Title: TG 17:2_38:5

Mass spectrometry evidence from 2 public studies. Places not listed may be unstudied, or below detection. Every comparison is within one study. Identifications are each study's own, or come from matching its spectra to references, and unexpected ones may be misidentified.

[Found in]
  blood plasma (Homo sapiens)	1 study
  blood plasma (Mus musculus)	1 study

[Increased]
  plasma of mice bearing WM47 human melanoma xenografts | long-chain triglyceride ketogenic diet vs control diet | 1.6× (n=7)